## Tc00.1047053508741.140 Probable imidazolonepropionase, Trypanosoma cruzi

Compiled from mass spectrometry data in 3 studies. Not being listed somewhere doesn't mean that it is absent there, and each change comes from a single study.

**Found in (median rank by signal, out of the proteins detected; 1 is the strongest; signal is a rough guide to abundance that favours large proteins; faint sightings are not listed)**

• cultured cells	#300 of 1900 (1 study)
• epimastigotes	#930 of 7500 (1 study)
• cultured cells	#610 of 2600 (2 studies, 470 to 750)
• trypomastigotes	#990 of 3400 (1 study)
• cultured cells (Trypanosoma cruzi with Rattus norvegicus)	#1000 of 3100 (1 study)
• amastigotes	#1500 of 4700 (1 study)

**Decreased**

• Trypanosoma cruzi Sylvio X10 amastigotes purified from infected H9-C2 cardiomyocyte cultures vs Trypanosoma cruzi Sylvio X10 epimastigotes from axenic culture | amastigotes vs epimastigotes | 1.3x (n=4)
• Trypanosoma cruzi Sylvio X10 cell culture-derived trypomastigotes from infected H9-C2 cardiomyocyte cultures vs Trypanosoma cruzi Sylvio X10 epimastigotes from axenic culture | cell-derived trypomastigotes vs epimastigotes | 2x (n=4)